**RSRC2 Arginine/serine-rich coiled-coil protein 2 in Homo sapiens (entries 1 to 239 of 479)**

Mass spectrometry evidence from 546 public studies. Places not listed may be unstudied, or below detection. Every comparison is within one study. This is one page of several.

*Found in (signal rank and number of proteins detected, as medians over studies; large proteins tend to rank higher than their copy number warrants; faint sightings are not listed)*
- DKFZ-BT40 cells [rank 520 of 5600 (1 study)]
- DKFZ-BT66 cells [rank 870 of 5700 (1 study)]
- telencephalic organoids [rank 1200 of 5900 (1 study)]
- Huh7 xenograft tumor (Homo sapiens with Mus musculus) [rank 1100 of 4400 (1 study)]
- embryoid bodies [rank 1700 of 7200 (1 study)]
- neurons [rank 1600 of 5800 (1 study)]
- Merkel cell carcinoma xenograft tumor (Homo sapiens with Mus musculus) [rank 2300 of 11000 (1 study)]
- AMO-1 cells [rank 1600 of 5300 (1 study)]
- iPSC-derived midbrain progenitor cells [rank 1900 of 6700 (1 study)]
- BeWo b30 cells [rank 1400 of 4000 (1 study)]
- mammary xenograft tumor (Homo sapiens with Mus musculus) [rank 2100 of 8100 (1 study)]
- SK-MEL-239 cells [rank 1600 of 4700 (1 study)]
- articular chondrocytes [rank 2000 of 7200 (1 study)]
- double-positive cells [rank 1800 of 5800 (1 study)]
- KM12 cells [rank 1800 of 5500 (2 studies, 1700 to 1900)]
- cerebral organoids [rank 2100 of 7500 (3 studies, 1800 to 3600)]
- T-ALL cells [rank 2100 of 7500 (1 study)]
- HLE-B3 cells [rank 1700 of 4600 (1 study)]
- NT2 cells [rank 1900 of 6100 (2 studies, 1100 to 2700)]
- skin-derived mast cells [rank 1600 of 4100 (1 study)]
- Kasumi-1 cells [rank 1600 of 4200 (3 studies, 1500 to 4100)]
- KBM-7 cells [rank 2200 of 7500 (1 study)]
- iPSC-derived dopaminergic neurons [rank 2400 of 8800 (1 study)]
- A673 cells [rank 2000 of 5900 (2 studies, 810 to 3100)]
- trophectoderm-like cells [rank 2400 of 8600 (1 study)]
- HEK293 Flp-In cells [rank 2400 of 8400 (1 study)]
- SK-OV-3 cells [rank 1100 of 1700 (3 studies, 650 to 2400)]
- pluripotent stem cells [rank 2000 of 5600 (1 study)]
- NALM-6 cells [rank 2400 of 8100 (1 study)]
- MFM223 and MDA-MB-231 cells [rank 2200 of 6900 (1 study)]
- OPM-2 cells [rank 2400 of 8100 (1 study)]
- A2780 cells [rank 2400 of 7600 (2 studies, 1600 to 3100)]
- lymphoma cell lines [rank 2700 of 9100 (1 study)]
- KM12SM cells [rank 2300 of 6700 (1 study)]
- hematopoietic stem cells [rank 1700 of 3500 (1 study)]
- SW480 and SW620 cells [rank 1700 of 3700 (1 study)]
- imBMEP-A cells [rank 1700 of 3500 (1 study)]
- iPSC-derived neural cells [rank 2600 of 8300 (1 study)]
- K029A cells [rank 2300 of 6300 (1 study)]
- diffuse intrinsic pontine glioma cells [rank 1500 of 2600 (1 study)]
- SK-N-BE(2) cells [rank 2400 of 6600 (2 studies, 1800 to 2900)]
- PANC-1 cells [rank 2600 of 7800 (3 studies, 1400 to 5300)]
- B cells [rank 2100 of 4900 (2 studies, 2000 to 2100)]
- U1 cells (Homo sapiens with Human immunodeficiency virus 1) [rank 2400 of 6400 (1 study)]
- MV4-11 cells [rank 2400 of 6300 (6 studies, 1700 to 4500)]
- Flp-In 293 cells [rank 2600 of 7700 (1 study)]
- LP-1 cells [rank 2700 of 8100 (1 study)]
- neural progenitor cells [rank 2600 of 7300 (3 studies, 1600 to 2800)]
- HAP1 cells [rank 2600 of 7100 (11 studies, middle half 2200 to 3200)]
- OCI-Ly1 cells [rank 2700 of 7900 (1 study)]
- Jurkat cells [rank 2500 of 6700 (12 studies, middle half 2000 to 3200)]
- Hs 578T cells [rank 2300 of 5500 (1 study)]
- iPSC-derived retinal pigment epithelium [rank 2700 of 7600 (1 study)]
- chronic lymphocytic leukemia cells [rank 2000 of 4000 (2 studies)]
- HMy2.C1R cells [rank 2700 of 7700 (1 study)]
- K562 cells [rank 2600 of 7000 (15 studies, middle half 2200 to 2900)]
- induced pluripotent stem cells [rank 2700 of 7800 (11 studies, middle half 2300 to 4500)]
- VL-17A cells [rank 2400 of 6100 (1 study)]
- skin fibroblasts [rank 2700 of 7300 (2 studies, 1900 to 3500)]
- HMC3 cells [rank 2800 of 8100 (2 studies, 2700 to 2900)]
- RPMI-8226 cells [rank 2500 of 6200 (2 studies, 1400 to 3600)]
- choroid plexus organoids [rank 2500 of 6300 (1 study)]
- EA.hy926 cells [rank 2800 of 7900 (2 studies, 2600 to 3100)]
- NCI-H2030 cells [rank 2500 of 6200 (1 study)]
- umbilical vein endothelial cells [rank 2500 of 6200 (2 studies, 1100 to 4000)]
- brainstem organoids [rank 1800 of 3000 (1 study)]
- KM12C cells [rank 2700 of 6800 (1 study)]
- EGI-1 cells [rank 2500 of 5800 (1 study)]
- iPSC-derived podocytes [rank 1900 of 3400 (1 study)]
- MCF-7 cells [rank 2800 of 7300 (12 studies, middle half 2500 to 4500)]
- LOUCY cells [rank 2000 of 3600 (1 study)]
- HCT-15 cells [rank 2500 of 5900 (2 studies, 2200 to 2800)]
- PeTa cells [rank 2000 of 3700 (1 study)]
- AsPC-1 cells [rank 2700 of 6700 (1 study)]
- T cells [rank 2200 of 4200 (4 studies, 1500 to 2300)]
- brain endothelial cells [rank 3100 of 8500 (1 study)]
- SNU-C5 cells (Homo sapiens with Escherichia coli) [rank 3200 of 9100 (1 study)]
- aortic endothelial cells [rank 3100 of 8600 (1 study)]
- RCC4 cells [rank 2700 of 6300 (1 study)]
- HSB-2 cells [rank 2000 of 3300 (1 study)]
- PC-3 and PC-3M cells [rank 1800 of 2600 (1 study)]
- T2 cells [rank 2400 of 4700 (1 study)]
- RKO cells [rank 2900 of 7000 (3 studies, 2700 to 4000)]
- MelJuSo cells [rank 2800 of 6700 (1 study)]
- A549-ACE2 cells [rank 2800 of 6300 (1 study)]
- BT-549 cells [rank 2700 of 5900 (4 studies, 960 to 3300)]
- THP-1 cells [rank 2700 of 6000 (11 studies, middle half 2000 to 3400)]
- VCaP cells [rank 2800 of 6300 (2 studies, 2300 to 3200)]
- neural stem cells [rank 3200 of 8400 (2 studies)]
- naive pluripotent stem cells [rank 2300 of 4300 (1 study)]
- 22Rv1 cells [rank 2600 of 5500 (4 studies, 1000 to 2900)]
- KCNR cells [rank 3300 of 8700 (1 study)]
- MEG-01 cells [rank 3000 of 7400 (1 study)]
- SNU-C5 cells [rank 3100 of 8000 (1 study)]
- breast tumor [rank 2400 of 4700 (2 studies, 2300 to 2600)]
- AML cells [rank 2700 of 5700 (2 studies, 2600 to 2800)]
- LS1034 cells [rank 3200 of 7900 (1 study)]
- MD55A3 cells [rank 3100 of 7700 (1 study)]
- HEK293T cells [rank 2900 of 6300 (27 studies, middle half 2200 to 3500)]
- QBI-293 cells [rank 3000 of 7000 (1 study)]
- lung adenocarcinoma cells [rank 3000 of 7100 (2 studies, 1400 to 4600)]
- KM12L4a cells [rank 2700 of 5600 (1 study)]
- H9 embryonic stem cells [rank 2400 of 4600 (1 study)]
- breast [rank 2800 of 5900 (1 study)]
- Caco-2 cells [rank 2700 of 5500 (2 studies, 2300 to 3100)]
- Patu-T cells [rank 1900 of 2800 (1 study)]
- ALL-SIL cells [rank 2100 of 3300 (1 study)]
- SW620 cells [rank 3000 of 6700 (4 studies, 2400 to 4100)]
- MAST109 cells [rank 3400 of 8700 (1 study)]
- U-937 cells [rank 2900 of 6100 (4 studies, 1600 to 3900)]
- colon organoids [rank 3200 of 7500 (1 study)]
- T-REx-293 cells [rank 3500 of 8900 (1 study)]
- lung endothelial cells [rank 3400 of 8500 (1 study)]
- stem cell-derived cerebral organoids [rank 2700 of 5600 (1 study)]
- DLD-1 cells [rank 2400 of 4200 (8 studies, middle half 2000 to 3200)]
- honeycomb cyst airway [rank 2200 of 3500 (1 study)]
- pericytes (Homo sapiens with Severe acute respiratory syndrome coronavirus 2) [rank 3000 of 6500 (1 study)]
- THP-1 macrophages [rank 2700 of 5500 (3 studies, 2700 to 3600)]
- peripheral blood leukocytes [rank 2400 of 4100 (1 study)]
- cancer cell lines [rank 3100 of 6900 (2 studies, 2600 to 3600)]
- spleen [rank 2100 of 3200 (1 study)]
- NCI-H292 cells [rank 2900 of 6000 (1 study)]
- OVCAR-8 cells [rank 3000 of 6300 (2 studies, 2700 to 3200)]
- iPSC-derived cardiomyocytes [rank 2900 of 6000 (3 studies, 1600 to 3700)]
- BT-474 cells [rank 2900 of 6100 (3 studies, 2300 to 4300)]
- HPB-ALL cells [rank 2100 of 3200 (1 study)]
- KARPAS-45 cells [rank 2200 of 3400 (1 study)]
- SK-N-BE(2)-C cells [rank 2600 of 4700 (1 study)]
- A549-ACE2 cells (Homo sapiens with Severe acute respiratory syndrome coronavirus 2) [rank 2800 of 5500 (2 studies, 2700 to 2900)]
- NB1 cells [rank 3500 of 8300 (2 studies, 2400 to 4500)]
- T47D cells [rank 2900 of 5900 (3 studies, 2700 to 3200)]
- Mast97 cells [rank 3500 of 8700 (1 study)]
- AC16 cells [rank 3000 of 6500 (2 studies, 2400 to 3700)]
- iPSC-derived neurons [rank 3200 of 6900 (5 studies, 1900 to 4500)]
- SK-N-BE(2) cells (Homo sapiens with Human alphaherpesvirus 3) [rank 2800 of 5600 (1 study)]
- kidney endothelial cells [rank 3500 of 8500 (1 study)]
- RC-K8 cells [rank 3400 of 7800 (1 study)]
- HEK293 cells [rank 3200 of 7000 (31 studies, middle half 2400 to 4200)]
- LS180 cells [rank 4000 of 11000 (1 study)]
- pericytes (Homo sapiens with Human immunodeficiency virus 1 with Severe acute respiratory syndrome coronavirus 2) [rank 3100 of 6500 (1 study)]
- liver endothelial cells [rank 3500 of 8400 (1 study)]
- cardiac endothelial cells [rank 3500 of 8400 (1 study)]
- Expi293F cells [rank 2200 of 3400 (1 study)]
- iPSC-derived neuronal cells [rank 3400 of 7600 (1 study)]
- CCRF-CEM cells [rank 2300 of 3600 (1 study)]
- Calu-3 cells (Homo sapiens with Severe acute respiratory syndrome coronavirus 2) [rank 3300 of 7500 (2 studies, 2200 to 4500)]
- iPSC-derived cardiomyocyte differentiation culture [rank 2500 of 4400 (1 study)]
- A549 cells (Homo sapiens with Severe acute respiratory syndrome coronavirus 2) [rank 3000 of 6000 (2 studies, 2900 to 3100)]
- peripheral blood leukemia cells [rank 2900 of 5600 (3 studies, 2800 to 3400)]
- KMS-34 cells [rank 2600 of 4700 (1 study)]
- HEL cells [rank 2900 of 5500 (1 study)]
- prostate cancer cells [rank 3500 of 8400 (2 studies, 3100 to 4000)]
- Ishikawa cells [rank 3200 of 6800 (1 study)]
- 1321N1 cells [rank 4000 of 11000 (1 study)]
- SET-2 cells [rank 3000 of 5900 (1 study)]
- MOLT-4 cells [rank 2900 of 5600 (2 studies, 2100 to 3700)]
- ovarian clear cell carcinoma cells [rank 3000 of 6100 (1 study)]
- H460 cells [rank 2700 of 4800 (2 studies, 1600 to 3700)]
- medulloblastoma tumor [rank 3600 of 8300 (1 study)]
- A375R cells [rank 3000 of 5600 (1 study)]
- peripheral blood AML blasts [rank 2900 of 5500 (1 study)]
- A375 cells [rank 3100 of 6200 (9 studies, middle half 2800 to 4200)]
- medulloblastoma [rank 3500 of 7700 (2 studies, 3400 to 3500)]
- LUHMES cells [rank 2700 of 4700 (2 studies, 1500 to 3900)]
- HFFF-TERT fibroblasts (Homo sapiens with human cytomegalovirus) [rank 3400 of 7300 (1 study)]
- trophoblast stem cells [rank 2900 of 5200 (2 studies, 2600 to 3100)]
- HT-1080 cells [rank 3700 of 8500 (2 studies, 3600 to 3800)]
- MDA-MB-231 cells [rank 3000 of 5700 (17 studies, middle half 2500 to 3200)]
- SW480 cells [rank 3300 of 6900 (7 studies, 2600 to 4400)]
- WaGa cells (Homo sapiens with Merkel cell polyomavirus) [rank 2600 of 4200 (1 study)]
- A549 cells (Homo sapiens with Influenza A virus) [rank 3800 of 8800 (2 studies, 3500 to 4100)]
- SEM cells [rank 3600 of 8100 (1 study)]
- blood outgrowth endothelial cells [rank 3700 of 8300 (1 study)]
- HCT116 cells [rank 3300 of 6500 (20 studies, middle half 2800 to 3600)]
- U2OS cells [rank 3500 of 7400 (9 studies, middle half 3100 to 4200)]
- embryonic stem cells [rank 3400 of 7100 (6 studies, 2000 to 4500)]
- HUVEC [rank 3800 of 8500 (3 studies, 2900 to 6100)]
- DAOY cells [rank 3400 of 7000 (1 study)]
- intermediate monocytes [rank 2600 of 4100 (1 study)]
- HPAF-II cells [rank 2900 of 4900 (1 study)]
- D283 Med cells [rank 4000 of 9600 (1 study)]
- induced neurons [rank 3900 of 8700 (2 studies, 3200 to 4500)]
- OCI-AML2 cells [rank 3000 of 5200 (2 studies, 2200 to 3800)]
- mobilized peripheral blood CD34+ cells [rank 3800 of 8300 (1 study)]
- HepG2 cells [rank 3700 of 7800 (11 studies, middle half 3100 to 4600)]
- A549-ACE2 cells (Homo sapiens with Severe acute respiratory syndrome-related coronavirus) [rank 2900 of 4800 (1 study)]
- U-87 MG cells [rank 3700 of 7900 (2 studies, 2500 to 5000)]
- 293T cells (Homo sapiens with Severe acute respiratory syndrome coronavirus 2) [rank 3700 of 7600 (1 study)]
- Huh7 cells (Homo sapiens with Severe acute respiratory syndrome coronavirus 2) [rank 3300 of 5900 (2 studies, 2400 to 4100)]
- monocytes [rank 2600 of 3900 (1 study)]
- LM3 cells [rank 3100 of 5300 (1 study)]
- Ramos cells [rank 3200 of 5500 (4 studies, 2400 to 3500)]
- CA1 region of hippocampus [rank 3100 of 5300 (1 study)]
- MIA PaCa-2 cells [rank 3300 of 6100 (7 studies, 2700 to 4100)]
- LPS141 cells [rank 3500 of 6600 (1 study)]
- foreskin fibroblasts [rank 3700 of 7200 (1 study)]
- SNU-387 cells [rank 3400 of 6300 (2 studies, 3000 to 3900)]
- A431 cells [rank 3900 of 8000 (2 studies, 2400 to 5400)]
- THP-1 macrophages (Homo sapiens with Vaccinia virus) [rank 3700 of 7200 (1 study)]
- HPAC cells [rank 3400 of 6100 (1 study)]
- CD34+ hematopoietic stem/progenitor cells [rank 3600 of 7000 (1 study)]
- NT2-D1 cells [rank 3000 of 4800 (1 study)]
- iPSC-derived astrocytes [rank 3600 of 6900 (2 studies, 3200 to 4100)]
- ovarian tumor [rank 3900 of 8100 (2 studies, 3500 to 4400)]
- peripheral blood mononuclear cells [rank 3300 of 5700 (2 studies, 2600 to 4100)]
- SH-SY5Y cells [rank 3800 of 7500 (11 studies, middle half 3100 to 3900)]
- memory T cells [rank 3300 of 5500 (1 study)]
- BE(2)-C cells [rank 3300 of 5400 (2 studies, 2200 to 4400)]
- testis [rank 3300 of 5700 (1 study)]
- AML blasts [rank 3400 of 5800 (2 studies, 3300 to 3400)]
- 293T cells [rank 3900 of 7600 (1 study)]
- PC-3 cells [rank 4000 of 8300 (2 studies, 3800 to 4300)]
- HEL92.1.7 cells [rank 3400 of 5800 (1 study)]
- pancreatic neuroendocrine neoplasm [rank 3700 of 7000 (1 study)]
- fibroblasts [rank 3900 of 7500 (2 studies, 3400 to 4300)]
- JJN-3 cells [rank 4100 of 8400 (1 study)]
- MDA-MB-468 cells [rank 4200 of 8800 (2 studies, 3700 to 4700)]
- colorectal cancer organoids [rank 3500 of 6200 (1 study)]
- kidney organoids [rank 2900 of 4200 (1 study)]
- iPSC-derived astrocytes (Homo sapiens with JC polyomavirus) [rank 3900 of 7600 (1 study)]
- iPSC-derived cardiac cells [rank 3700 of 6800 (1 study)]
- head and neck squamous cell carcinoma tumor [rank 4300 of 9200 (1 study)]
- hippocampus [rank 3300 of 5300 (1 study)]
- HL-60 cells [rank 3400 of 5600 (2 studies, 3200 to 3600)]
- CD4+ CAR-T cells [rank 3200 of 5100 (1 study)]
- LM2 cells [rank 3900 of 7400 (1 study)]
- MCF10A cells [rank 3900 of 7300 (4 studies, 630 to 5100)]
- pericytes [rank 3700 of 6500 (1 study)]
- naive T cells [rank 3400 of 5400 (1 study)]
- leukemic stem/progenitor cells [rank 4100 of 7800 (1 study)]
- NB4 cells [rank 3600 of 6000 (1 study)]
- MM.1S cells [rank 3500 of 5900 (7 studies, 1800 to 4500)]
- low-grade serous ovarian carcinoma cell lines [rank 3400 of 5500 (1 study)]
- HaCaT cells [rank 3800 of 6600 (3 studies, 2700 to 4100)]
- NCI-H929 cells [rank 4300 of 8500 (1 study)]
- SKOV3-IP1 cells [rank 3700 of 6300 (1 study)]
- cortical organoids [rank 3300 of 4900 (1 study)]
- mesenchymal stem cells [rank 4000 of 7200 (2 studies, 3700 to 4300)]
- glioma stem cells [rank 4400 of 8500 (2 studies, 3800 to 5000)]